Title: Os04g0340300 (Os04g0340300 protein), Oryza sativa

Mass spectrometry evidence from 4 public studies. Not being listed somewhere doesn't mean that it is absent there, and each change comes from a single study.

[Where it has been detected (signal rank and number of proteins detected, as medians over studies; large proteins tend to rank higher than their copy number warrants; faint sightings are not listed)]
- leaf: rank 1700 of 7700 (2 studies, 1500 to 1900)
- shoot (Oryza sativa with Rhizoctonia solani): rank 1400 of 4300 (1 study)
- shoot: rank 2000 of 4300 (1 study)
- seedling: rank 2400 of 4200 (1 study)

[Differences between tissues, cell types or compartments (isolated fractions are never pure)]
- Oryza sativa; seed vs leaf: 2.8-fold lower (n=3)